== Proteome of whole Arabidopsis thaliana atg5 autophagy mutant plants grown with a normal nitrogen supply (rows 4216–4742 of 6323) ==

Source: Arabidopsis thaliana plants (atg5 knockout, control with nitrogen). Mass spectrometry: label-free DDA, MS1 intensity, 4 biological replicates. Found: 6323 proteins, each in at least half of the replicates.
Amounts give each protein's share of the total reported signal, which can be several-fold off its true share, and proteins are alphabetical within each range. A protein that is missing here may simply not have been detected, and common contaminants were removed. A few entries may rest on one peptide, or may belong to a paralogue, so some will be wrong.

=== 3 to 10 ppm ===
gene,protein name
AAE1,Butanoate--CoA ligase AAE1
AAE15,"Long-chain-fatty-acid--[acyl-carrier-protein] ligase AEE15, chloroplastic"
ABCG30,ABC transporter G family member 30
ABF2,ABSCISIC ACID-INSENSITIVE 5-like protein 5
ACP3,"Acyl carrier protein 3, chloroplastic"
AFB2,Protein AUXIN SIGNALING F-BOX 2
AGD12,ADP-ribosylation factor GTPase-activating protein AGD12
AGM1,Arabinogalactan O-methyltransferase 1
AIH,Agmatine deiminase
AK2,"Aspartokinase 2, chloroplastic"
ALA7,Probable phospholipid-transporting ATPase 7
ALPHA-ADR,AP-2 complex subunit alpha-1
APL3,"Glucose-1-phosphate adenylyltransferase large subunit 3, chloroplastic"
APX2,"L-ascorbate peroxidase 2, cytosolic"
ARAC8,Rac-like GTP-binding protein ARAC8
ASE1,"Amidophosphoribosyltransferase 1, chloroplastic"
ASK10,SKP1-like protein 10
At1g03280,TFIIE-alpha 1
At1g06690,"Uncharacterized oxidoreductase At1g06690, chloroplastic"
At1g13190,F3F19.21 protein
At1g15060,Alpha/beta hydrolase family protein
At1g15270,Uncharacterized protein At1g15270
At1g15480,"Pentatricopeptide repeat-containing protein At1g15480, mitochondrial"
At1g16270,B4 Raf-like protein kinase
At1g16905,(thale cress) hypothetical protein
At1g18180,3-oxo-5-alpha-steroid 4-dehydrogenase (DUF1295)
At1g19530,RGA Target 1
At1g19880,PLASTICITY OF ROSETTE TO NITROGEN 1
At1g20540,Transducin/WD40 repeat-like superfamily protein
At1g22280,Probable protein phosphatase 2C 9
AT1G25260.1,"REDUCED POLLEN NUMBER 1, REDUCED POLLEN NUMBER"
AT1G27540.1,F-Box/DUF295 Brassiceae-specific 2
At1g28000,Pentatricopeptide repeat (PPR) superfamily protein
At1g29800,RING/FYVE/PHD-type zinc finger family protein
At1g29850,Programmed Cell Death protein 5
At1g29980,Uncharacterized protein T1P2.9
At1g30540,GlcNAc kinase
At1g30730,Berberine bridge enzyme-like 11
At1g30760,Monolignol oxidoreductase AtBBE-like 13
At1g32160,At1g32160/F3C3_6
At1g33680,KH domain-containing protein
At1g33780,"Electron transporter, putative (DUF179)"
At1g35190,Fe2OG dioxygenase domain-containing protein
At1g43910,AAA-ATPase At1g43910
At1g44920,T12C22.21 protein
At1g48210,Protein kinase superfamily protein
At1g49750,At1g49750
At1g49975,AT1G49975 protein
AT1G50520.1,"cytochrome P450, family 705, subfamily A, polypeptide 27"
AT1G51850.2,stress induced factor 2
At1g51890,Probable LRR receptor-like protein kinase At1g51890
AT1G53165.3,
At1g55160,WAS/WASL-interacting family protein
At1g55980,FAD/NAD(P)-binding oxidoreductase family protein
At1g57770,FAD/NAD(P)-binding oxidoreductase family protein
At1g58280,Phosphoglycerate mutase-like protein 2
At1g61900,Uncharacterized GPI-anchored protein At1g61900
At1g65030,At1g65030
At1g67950,RRM domain-containing protein
At1g68730,DNL-type domain-containing protein
At1g69030,BSD domain-containing protein
At1g71070,At1g71070/F23N20_6
At1g73650,Steroid 5-alpha reductase C-terminal domain-containing protein
At1g75220,Sugar transporter ERD6-like 6
At1g76200,NADH dehydrogenase [ubiquinone] 1 beta subcomplex subunit 2
At1g77540,Acetyltransferase At1g77540
At2g03780,At2g03780
At2g03980,GDSL esterase/lipase At2g03980
AT2G04280.1,At2g04280
At2g04410,RPM1-interacting protein 4 (RIN4) family protein
At2g10950,BSD domain-containing protein
At2g13440,Glucose-inhibited division family A protein
At2g16460,Uncharacterized protein
At2g16790,Gluconokinase
At2g16940,CC1- LIKE SPLICING FACTOR
At2g18690,Transmembrane protein
At2g21190,ER lumen protein retaining receptor family protein
At2g25355,Ribosomal RNA-processing protein 40
At2g26340,Expressed protein
At2g27010,"cytochrome P450, family 705, subfamily A, polypeptide 9"
At2g29310,Tropinone reductase homolog At2g29310
At2g30720,Uncharacterized protein At2g30720
At2g30880,Uncharacterized protein At2g30880
At2g34050,ATP synthase mitochondrial F1 complex assembly factor 1
At2g34460,"Uncharacterized protein At2g34460, chloroplastic"
At2g35830,AT2G35830 protein
At2g36290,Alpha/beta-Hydrolases superfamily protein
At2g36835,(thale cress) hypothetical protein
At2g37990,Ribosome biogenesis regulatory protein homolog
At2g38180,GDSL esterase/lipase At2g38180
At2g38610,KH domain-containing protein At2g38610
At2g39270,"Probable adenylate kinase 6, chloroplastic"
At2g40730,cytoplasmic tRNA export protein
At2g44360,Ecotropic viral integration site protein
AT2S3,2S seed storage protein 3
AT2S4,2S seed storage protein 4
At3g01790,At1g01640
At3g02320,tRNA (guanine(26)-N(2))-dimethyltransferase 2
At3g04490,Exportin-4
AT3G05090.3,LATERAL ROOT STIMULATOR 1
At3g05130,Uncharacterized protein
At3g05280,Protein YIP
At3g06040,Ribosomal protein L12/ ATP-dependent Clp protease adaptor protein ClpS family protein
At3g07180,GPI transamidase component PIG-S-like protein
At3g09210,plastid transcriptionally active 13
At3g09890,(thale cress) hypothetical protein
At3g11402,Cysteine/Histidine-rich C1 domain family protein
At3g15680,At3g15680
At3g16760,At3g16760
At3g17780,Endoplasmic reticulum transmembrane protein
At3g18295,(thale cress) hypothetical protein
At3g19740,P-loop containing nucleoside triphosphate hydrolases superfamily protein
At3g20920,Translocation protein SEC62
At3g22860,"eukaryotic translation initiation factor 3 subunit C2, EUKARYOTIC INITIATION FACTOR 3C-2"
At3g24255,RNA-directed DNA polymerase (Reverse transcriptase)-related family protein
At3g28700,Protein arginine methyltransferase NDUFAF7
At3g43540,Initiation factor 4F subunit (DUF1350)
At3g47040,Glycosyl hydrolase family protein
AT3G49490.1,
AT3G49990.1,
At3g50370,Uncharacterized protein
At3g52250,Uncharacterized protein At3g52250
At3g57790,Polygalacturonase Clade F 8
At3g58530,F-box protein At3g58530
At3g58640,non-specific serine/threonine protein kinase
At3g59480,Probable fructokinase-4
At3g59630,2-(3-amino-3-carboxypropyl)histidine synthase subunit 2
At3g61200,Thioesterase domain-containing protein
At3g62820,Pectinesterase inhibitor domain-containing protein
At4g08310,AT4G08310 protein
At4g10360,AT4G10360 protein
At4g12340,AT4g12340/T4C9_180
At4g13730,Ypt/Rab-GAP domain of gyp1p superfamily protein
AT4G17140.3,
At4g18250,"receptor serine/threonine kinase, putative"
AT4G20760.2,
At4g27270,Probable NAD(P)H dehydrogenase (quinone) FQR1-like 1
At4g27700,"Rhodanese-like domain-containing protein 14, chloroplastic"
At4g27740,Protein yippee-like At4g27740
At4g28450,DDB1- and CUL4-associated factor 13
At4g29270,Acid phosphatase
At4g32130,ER membrane protein complex subunit 7 homolog
AT4G32210.1,succinate dehydrogenase 3-2
At4g32260,PIGMENT DEFECTIVE 334
At4g33080,nuclear Dbf2-related 6
At4g34290,(thale cress) hypothetical protein
At4g38410,At4g38410
At4g39830,Cupredoxin superfamily protein
At4g39860,DUF4057 domain-containing protein
At4g39880,Large ribosomal subunit protein uL23m
At5g02940,Putative ion channel POLLUX-like 1
At5g04520,3-oxoacyl-[acyl-carrier-protein] synthase-like protein
At5g05210,AT5g05210/K2A11_8
AT5G05520.1,
At5g06110,"ZUOTIN-RELATED FACTOR 1b, gonidialess A/Zuotin related factor A2, gonidialess A/Zuotin related factor A1"
At5g06660,Calcium load-activated calcium channel
At5g06830,CDK5RAP3 protein homolog
At5g08160,serine/threonine protein kinase 3
AT5G08450.2,"Histone Deacetylation Complex 1, RXT3-like"
At5g09450,"Pentatricopeptide repeat-containing protein At5g09450, mitochondrial"
At5g12190,Splicing factor 3B subunit 6-like protein
At5g14430,Probable methyltransferase PMT9
At5g14720,"MITOGEN-ACTIVATED PROTEIN KINASE KINASE KINASE KINASE4, TARGET OF TEMPERATURE3"
At5g15910,NAD(P)-binding Rossmann-fold superfamily protein
AT5G16550.1,LDAP Interacting Protein
At5g16590,Probable inactive receptor kinase At5g16590
AT5G16660.1,
At5g16870,peptidyl-tRNA hydrolase
At5g17570,TatD related DNase
At5g19540,DWARF AND YELLOW 1
At5g23920,DUF7733 domain-containing protein
At5g27820,(thale cress) hypothetical protein
At5g28350,"Quinoprotein amine dehydrogenase, beta chain-like RIC1-like guanyl-nucleotide exchange factor"
AT5G40490.1,RNA-binding glycine-rich protein D5
At5g41330,BTB/POZ domain-containing protein At5g41330
At5g42100,"Glucan endo-1,3-beta-glucosidase 10"
At5g42470,BRISC and BRCA1-A complex member 2
At5g42765,Uncharacterized protein
At5g44390,Berberine bridge enzyme-like 25
At5g45160,Protein ROOT HAIR DEFECTIVE 3 homolog 2
AT5G47020.1,
AT5G47340.1,
At5g49210,AT5g49210/K21P3_8
AT5G50310.1,
At5g51140,RNA pseudouridine synthase 7
At5g56900,Zinc finger CCCH domain-containing protein 64
At5g58510,Rab3 GTPase-activating protein catalytic subunit
At5g59020,Gb|AAC95187.1
At5g59870,Probable histone H2A.7
At5g60530,Late embryogenesis abundant (LEA) protein-like protein
At5g61240,Cf-5 disease resistance protein-like
At5g62290,Chloride conductance regulatory protein ICln
At5g63100,S-adenosyl-L-methionine-dependent methyltransferases superfamily protein
At5g66550,Maf-like protein
At5g67130,PI-PLC X domain-containing protein At5g67130
ATG8E,Autophagy-related protein 8e
ATO,Splicing factor SF3a60 homolog
ATR2,NADPH--cytochrome P450 reductase 2
ATS3B,Embryo-specific protein ATS3B
ATXR3,Histone-lysine N-methyltransferase ATXR3
BAG4,BAG family molecular chaperone regulator 4
BGAL10,Beta-galactosidase 10
BHLH78,Transcription factor bHLH78
BOLA1,"Protein BOLA1, chloroplastic"
BOLA2,Protein BOLA2
BT1,"Adenine nucleotide transporter BT1, chloroplastic/mitochondrial"
C/VIF2,Cell wall / vacuolar inhibitor of fructosidase 2
CAF1-7,Probable CCR4-associated factor 1 homolog 7
CALS12,Callose synthase 12
CALS9,Callose synthase 9
CARK1,Receptor-like cytoplasmic kinase 1
CAT9,"Cationic amino acid transporter 9, chloroplastic"
CATHB2,Cathepsin B-like protease 2
CB5LP,Cytochrome B5-like protein
CBSCBSPB1,CBS domain-containing protein CBSCBSPB1
CDC48D,Cell division control protein 48 homolog D
CDKB1-2,Cyclin-dependent kinase B1-2
CER26,Protein ECERIFERUM 26
CESA3,Cellulose synthase A catalytic subunit 3 [UDP-forming]
CHL,Chloroplastic lipocalin
CID3,Polyadenylate-binding protein-interacting protein 3
CKL5,Casein kinase 1-like protein 5
CLSC5,Probable methyltransferase At1g29790
CM3,"Chorismate mutase 3, chloroplastic"
CML49,Probable calcium-binding protein CML49
CPK1,Calcium-dependent protein kinase 1
CPK9,Calcium-dependent protein kinase 9
CPN60B4,"Chaperonin 60 subunit beta 4, chloroplastic"
CRK10,Cysteine-rich receptor-like protein kinase 10
CRR7,"Protein CHLORORESPIRATORY REDUCTION 7, chloroplastic"
CRY2,Cryptochrome-2
CRYD,"Cryptochrome DASH, chloroplastic/mitochondrial"
CTPA3,"Carboxyl-terminal-processing peptidase 3, chloroplastic"
CXE7,Probable carboxylesterase 7
CYP71B28,Cytochrome P450 71B28
DBR1,Lariat debranching enzyme
DCL,"Protein DCL homolog, chloroplastic"
DER2.2,Derlin-2.2
DHAPRD,"Glycerol-3-phosphate dehydrogenase [NAD(+)] 1, chloroplastic"
DIN4,"2-oxoisovalerate dehydrogenase subunit beta 2, mitochondrial"
DIR20,Dirigent protein 20
DRM1,Dormancy-associated protein 1
ECA4,"Calcium-transporting ATPase 4, endoplasmic reticulum-type"
ELC,Protein ELC
ERABP1,Auxin-binding protein 1
ERD6,Sugar transporter ERD6
EXLA1,Expansin-like A1
FATA,"Oleoyl-acyl carrier protein thioesterase 1, chloroplastic"
FAX2,"Protein FATTY ACID EXPORT 2, chloroplastic"
FAX3,"Protein FATTY ACID EXPORT 3, chloroplastic"
FLA17,Fasciclin-like arabinogalactan protein 17
FLS1,Flavonol synthase/flavanone 3-hydroxylase
FTSH11,"ATP-dependent zinc metalloprotease FTSH 11, chloroplastic/mitochondrial"
FTSH3,"ATP-dependent zinc metalloprotease FTSH 3, mitochondrial"
GAE6,UDP-glucuronate 4-epimerase 6
GALAK,Galacturonokinase
GALT3,Hydroxyproline O-galactosyltransferase GALT3
GAUT3,Probable galacturonosyltransferase 3
GAUT9,Probable galacturonosyltransferase 9
GCP3,Gamma-tubulin complex component 3
GET3B,ATPase GET3B
GGB,Geranylgeranyl transferase type-1 subunit beta
GGH3,Probable gamma-glutamyl hydrolase 3
GLO3,Peroxisomal (S)-2-hydroxyacid oxidase GLO3
GMII,Alpha-mannosidase 2
GPX3,"Probable glutathione peroxidase 3, mitochondrial"
HCC1,"Protein SCO1 homolog 1, mitochondrial"
HEMA1,"Glutamyl-tRNA reductase 1, chloroplastic"
HHT1,Omega-hydroxypalmitate O-feruloyl transferase
HIR4,Hypersensitive-induced response protein 4
HIT4,Protein HEAT INTOLERANT 4
HLP,Large ribosomal subunit protein uL14mz
HTD1,Protein HEAT STRESS TOLERANT DWD 1
IAN9,Immune-associated nucleotide-binding protein 9
IBR5,Protein-tyrosine-phosphatase IBR5
IMP1B,Mitochondrial ATP-independent inner membrane protease subunit 2
INVA,"Alkaline/neutral invertase A, mitochondrial"
IOS1,LRR receptor-like serine/threonine-protein kinase IOS1
IP5P3,Type IV inositol polyphosphate 5-phosphatase 3
IPS3,Probable inositol 3-phosphate synthase isozyme 3
IQD2,Protein IQ-DOMAIN 2
ISA1,"Isoamylase 1, chloroplastic"
KCS8,3-ketoacyl-CoA synthase 8
KIC,Calcium-binding protein KIC
KTI12,Protein KTI12 homolog
LAC7,Laccase-7
LARP1C,La-related protein 1C
LCAT4,Lecithin-cholesterol acyltransferase-like 4
LECRKS2,Receptor like protein kinase S.2
LIG1,DNA ligase 1
LIG4,DNA ligase 4
LIL3.2,"Light-harvesting complex-like protein 3 isotype 2, chloroplastic"
LIP1,"Lipoyl synthase, mitochondrial"
LIS,U4/U6 small nuclear ribonucleoprotein PRP4-like protein
LSM1A,Sm-like protein LSM1A
LSM1B,Sm-like protein LSM1B
LSM6A,Sm-like protein LSM6A
LST8-1,Target of rapamycin complex subunit LST8-1
LUH,Transcriptional corepressor LEUNIG_HOMOLOG
MAN6,"Mannan endo-1,4-beta-mannosidase 6"
MCM7,DNA replication licensing factor MCM7
MED25,Mediator of RNA polymerase II transcription subunit 25
MIP2,MAG2-interacting protein 2
MKK5,Mitogen-activated protein kinase kinase 5
MLO2,MLO-like protein 2
MOB1A,MOB kinase activator-like 1A
MPK15,Mitogen-activated protein kinase 15
MRL7L,"Thioredoxin-like fold domain-containing protein MRL7L, chloroplastic"
MSD2,"Superoxide dismutase [Mn] 2, mitochondrial"
MSRA3,Peptide methionine sulfoxide reductase A3
MTX1,Mitochondrial outer membrane import complex protein METAXIN
NAR1,Protein NAR1
NDB1,"External alternative NAD(P)H-ubiquinone oxidoreductase B1, mitochondrial"
NDB2,"External alternative NAD(P)H-ubiquinone oxidoreductase B2, mitochondrial"
NIH,DExH-box ATP-dependent RNA helicase DExH2
NRPA1,DNA-directed RNA polymerase I subunit 1
NTMC2T6.1,C2 domain-containing protein At1g53590
NUG2,Nuclear/nucleolar GTPase 2
NUP96,Nuclear pore complex protein NUP96
P4H2,Prolyl 4-hydroxylase 2
PABN1,Polyadenylate-binding protein 1
PABN2,Polyadenylate-binding protein 2
PAD4,Lipase-like PAD4
PAE3,Pectin acetylesterase 3
PAH2,Phosphatidate phosphatase PAH2
PAL4,Phenylalanine ammonia-lyase 4
PAO,"Pheophorbide a oxygenase, chloroplastic"
PAT24,Protein S-acyltransferase 24
PCMP-E33,Pentatricopeptide repeat-containing protein At2g39620
PDC1,Pyruvate decarboxylase 1
PDS5C,Sister chromatid cohesion protein PDS5 homolog C
PEP7,Elicitor peptide 7
PER3,Peroxidase 3
PER38,Peroxidase 38
PER8,Peroxidase 8
PETJ,"Cytochrome c6, chloroplastic"
PGDH3,"D-3-phosphoglycerate dehydrogenase 3, chloroplastic"
PLP3B,Thioredoxin domain-containing protein PLP3B
PLR3,Probable pinoresinol-lariciresinol reductase 3
PMI1,Protein PLASTID MOVEMENT IMPAIRED 1
POT4,Potassium transporter 4
PP16-2,16 kDa phloem protein 2
PPRD2,Polyprenal reductase 2
PRA1E,PRA1 family protein E
PRDA1,"Protein PEP-RELATED DEVELOPMENT ARRESTED 1, chloroplastic"
PRL1,Protein pleiotropic regulatory locus 1
PRP4,Proline-rich protein 4
PTAC5,"Protein disulfide isomerase pTAC5, chloroplastic"
PTC52,"Protochlorophyllide-dependent translocon component 52, chloroplastic"
PUX11,Plant UBX domain-containing protein 11
PUX2,Plant UBX domain-containing protein 2
PVA42,Vesicle-associated protein 4-2
RABA1D,Ras-related protein RABA1d
RABA5D,Ras-related protein RABA5d
RABE1E,Ras-related protein RABE1e
RABF1,Ras-related protein RABF1
RABG3E,Ras-related protein RABG3e
RAE1,Protein RAE1
RD29A,Low-temperature-induced 78 kDa protein
RECG1,"ATP-dependent DNA helicase homolog RECG1, chloroplastic/mitochondrial"
RER1,"Protein RETICULATA-RELATED 1, chloroplastic"
RFC4,Replication factor C subunit 4
RH29,Putative DEAD-box ATP-dependent RNA helicase 29
RKL1,Probable inactive receptor kinase At1g48480
RNU1,U1 small nuclear ribonucleoprotein 70 kDa
RPA2B,Replication protein A 32 kDa subunit B
RPI1,Probable ribose-5-phosphate isomerase 1
RPS15C,Small ribosomal subunit protein uS19y
RPS17D,Small ribosomal subunit protein eS17w
RPS2D,Small ribosomal subunit protein uS5w
RPS7,Small ribosomal subunit protein uS7m
RPS9C,Small ribosomal subunit protein uS4y
RPSaB,Small ribosomal subunit protein uS2y
RPT5B,26S proteasome regulatory subunit 6A homolog B
RS31,Serine/arginine-rich splicing factor RS31
RTNLB8,Reticulon-like protein B8
S-ACP-DES4,"Stearoyl-[acyl-carrier-protein] 9-desaturase 4, chloroplastic"
SBE3,"1,4-alpha-glucan-branching enzyme 3, chloroplastic/amyloplastic"
SBT1.6,Subtilisin-like protease SBT1.6
SBT2.6,Subtilisin-like protease SBT2.6
SCD1,DENN domain and WD repeat-containing protein SCD1
SDR3b,Short-chain dehydrogenase reductase 3b
SEC10a,Exocyst complex component SEC10a
SFR2,"Galactolipid galactosyltransferase SFR2, chloroplastic"
SK2,"Shikimate kinase 2, chloroplastic"
SMAP1,Small acidic protein 1
SQS1,Squalene synthase 1
SRC2,Protein SRC2 homolog
SRG1,Protein SRG1
SRK2A,Serine/threonine-protein kinase SRK2A
SSL4,Protein STRICTOSIDINE SYNTHASE-LIKE 4
SUC2,Sucrose transport protein SUC2
SUVH1,"Histone-lysine N-methyltransferase, H3 lysine-9 specific SUVH1"
SWA2,Protein SLOW WALKER 2
SYP22,Syntaxin-22
TET3,Tetraspanin-3
TGA2,Transcription factor TGA2
TGD2,"Protein TRIGALACTOSYLDIACYLGLYCEROL 2, chloroplastic"
TH1,"Thiamine biosynthetic bifunctional enzyme TH1, chloroplastic"
TIC100,Protein TIC 100
TIC21,"Protein TIC 21, chloroplastic"
TIM23-2,Mitochondrial import inner membrane translocase subunit TIM23-2
TKPR2,Tetraketide alpha-pyrone reductase 2
TMK3,Receptor-like kinase TMK3
TMK4,Receptor-like kinase TMK4
TOM7-1,Mitochondrial import receptor subunit TOM7-1
TOZ,Protein TORMOZ EMBRYO DEFECTIVE
TPR1,Topless-related protein 1
U2AF35A,Splicing factor U2af small subunit A
UBP10,Ubiquitin carboxyl-terminal hydrolase 10
UGE5,UDP-glucose 4-epimerase 5
UGP3,"UTP--glucose-1-phosphate uridylyltransferase 3, chloroplastic"
UGT76C1,UDP-glycosyltransferase 76C1
UGT76E9,UDP-glycosyltransferase 76E9
UGT89A2,UDP-glycosyltransferase 89A2
UGT90A1,UDP-glycosyltransferase 90A1
UROS,"Uroporphyrinogen-III synthase, chloroplastic"
VAMP711,Vesicle-associated membrane protein 711
VAR3,"Zinc finger protein VAR3, chloroplastic"
VCL1,Protein VACUOLELESS1
VHA-a1,V-type proton ATPase subunit a1
VHA-a2,V-type proton ATPase subunit a2
VIII-1,Myosin-1
VIP4,Protein LEO1 homolog
VPS24-1,Vacuolar protein sorting-associated protein 24 homolog 1
WAPL1,Wings apart-like protein 1
WHY2,"Single-stranded DNA-binding protein WHY2, mitochondrial"
XI-1,Myosin-5
XTH32,Probable xyloglucan endotransglucosylase/hydrolase protein 32
ycf2-A,Protein Ycf2

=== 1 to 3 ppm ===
gene name,protein name
AAK6,Adenylate kinase isoenzyme 6 homolog
ABCG34,ABC transporter G family member 34
AGAL2,Alpha-galactosidase 2
AGP30,Non-classical arabinogalactan protein 30
AL7,PHD finger protein ALFIN-LIKE 7
AT1G06460.1,"ALPHA-CRYSTALLIN DOMAIN 31.2, alpha-crystallin domain 32.1"
At1g07480,Uncharacterized protein
AT1G07705.2,Negative on TATA less2a
At1g13730,At1g13730
At1g15810,Small ribosomal subunit protein uS15c
At1g16810,(thale cress) hypothetical protein
At1g18660,IAN9-ASSOCIATED PROTEIN1
AT1G19140.2,
At1g19690,At1g19690
AT1G24340.1,"EMBRYO DEFECTIVE 260, EMBRYO DEFECTIVE 2421"
At1g29320,At1g29320
At1g35220,FAM91 carboxy-terminus protein
At1g35340,ATP-dependent protease La (LON) domain protein
At1g35780,N-lysine methyltransferase
At1g43860,At1g43860
At1g48610,Putative DNA-binding protein At1g48610
At1g61710,Cysteine/Histidine-rich C1 domain family protein
At1g68680,At1g68680
At1g71790,F-actin-capping protein subunit beta
At2g16930,50S ribosomal protein L27
At2g22730,Probable sphingolipid transporter spinster homolog 3
At2g24280,Alpha/beta-Hydrolases superfamily protein
At2g31740,S-adenosyl-L-methionine-dependent methyltransferases superfamily protein
At2g37400,Uncharacterized protein
At3g06320,"50S ribosomal protein L33, chloroplastic"
At3g11800,(thale cress) hypothetical protein
At3g12345,(thale cress) hypothetical protein
At3g13882,Large ribosomal subunit protein bL34m
At3g18050,(thale cress) hypothetical protein
At3g50300,HXXXD-type acyl-transferase family protein
At3g51250,Senescence/dehydration-associated protein At3g51250
At3g52570,AT3g52570/F22O6_50
AT3G56430.1,AtTim21-like 2
At4g17085,Membrane lipoprotein
At4g20720,GD3B
At4g22490,RCc3-like protein
At4g23895,AT4G23895 protein
At4g31930,Mitochondrial glycoprotein family protein
AT4G39960.2,DNA J protein A5
At5g06220,Uncharacterized protein At5g06220
At5g09390,OCRE domain-containing protein
At5g13260,Coiled-coil domain-containing protein SCD2
At5g18940,At5g18940
AT5G52210.1,GTP-binding protein 1
BHLH125,Transcription factor bHLH125
CDKC-2,Cyclin-dependent kinase C-2
CEN,Protein CENTRORADIALIS-like
CESA1,Cellulose synthase A catalytic subunit 1 [UDP-forming]
CFM3B,"CRM-domain containing factor CFM3B, chloroplastic"
CRK3,Cysteine-rich receptor-like protein kinase 3
CRWN3,Protein CROWDED NUCLEI 3
CTR1,Serine/threonine-protein kinase CTR1
CYP40,Peptidyl-prolyl cis-trans isomerase CYP40
DUF2,DUF724 domain-containing protein 2
ENGASE2,Cytosolic endo-beta-N-acetylglucosaminidase 2
FAX7,Protein FATTY ACID EXPORT 7
FER2,"Ferritin-2, chloroplastic"
FKBP20-1,Peptidyl-prolyl cis-trans isomerase FKBP20-1
FTSH4,"ATP-dependent zinc metalloprotease FTSH 4, mitochondrial"
GFS12,Protein GFS12
GSTU9,Glutathione S-transferase U9
HSP70-8,Heat shock 70 kDa protein 8
IMPA9,Importin subunit alpha-9
IMPDH,Inosine-5'-monophosphate dehydrogenase 1
INVD,Probable alkaline/neutral invertase D
KCS19,3-ketoacyl-CoA synthase 19
KRP4,Cyclin-dependent kinase inhibitor 4
LESV,"Protein LIKE EARLY STARVATION, chloroplastic"
MCM5,DNA replication licensing factor MCM5
MTV1,Protein MODIFIED TRANSPORT TO THE VACUOLE 1
MVD2,"Diphosphomevalonate decarboxylase MVD2, peroxisomal"
ndhM,"NAD(P)H-quinone oxidoreductase subunit M, chloroplastic"
NUP58,Nuclear pore complex protein NUP58
NUP93A,Nuclear pore complex protein NUP93A
P5CSA,Delta-1-pyrroline-5-carboxylate synthase A
PIS1,CDP-diacylglycerol--inositol 3-phosphatidyltransferase 1
PRT1,E3 ubiquitin-protein ligase PRT1
psbL,Photosystem II reaction center protein L
PVA21,Vesicle-associated protein 2-1
RABD2C,Ras-related protein RABD2c
RPA3B,Replication protein A 14 kDa subunit B
RRP4,Exosome complex component RRP4 homolog
RRP6L2,Protein RRP6-like 2
SBT5.4,Subtilisin-like protease SBT5.4
SMU1,Suppressor of mec-8 and unc-52 protein homolog 1
SPP3A,Probable sucrose-phosphatase 3a
STR9,"Rhodanese-like domain-containing protein 9, chloroplastic"
SWA1,Protein SLOW WALKER 1
THO2,THO complex subunit 2
VAMP713,Vesicle-associated membrane protein 713
VPS28-1,Vacuolar protein sorting-associated protein 28 homolog 1
VPS33,Vacuolar protein-sorting-associated protein 33 homolog